== SNAP23 – Synaptosomal-associated protein, Canis lupus [E2R516] ==

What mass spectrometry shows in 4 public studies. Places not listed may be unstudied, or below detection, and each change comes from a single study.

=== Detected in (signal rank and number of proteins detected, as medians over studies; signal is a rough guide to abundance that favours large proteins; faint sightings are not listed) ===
endothelial colony-forming cells	#1600 of 7200 (1 study)
cerebrospinal fluid	#690 of 1000 (1 study)

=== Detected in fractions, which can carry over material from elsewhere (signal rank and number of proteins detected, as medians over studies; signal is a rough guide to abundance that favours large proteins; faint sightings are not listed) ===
jejunum, mucus	#960 of 3500 (1 study)

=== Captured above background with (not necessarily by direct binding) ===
Pals1-APEX2-EGFP with H2O2 (0 min) vs no-peroxide control, in streptavidin pull-downs of APEX2 proximity-labelled proteins from MDCK-II cells: quantified only in Pals1 0 min (n=3)
Pals1-APEX2-EGFP (0 min) vs NES-APEX2 control, in streptavidin pull-downs of APEX2 proximity-labelled proteins from MDCK-II cells: 4.7x (n=4)

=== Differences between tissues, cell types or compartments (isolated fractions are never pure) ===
SEC fraction 3 vs SEC fraction 5, in pooled cerebrospinal fluid from dogs: quantified only in SEC fraction 3 (n=3)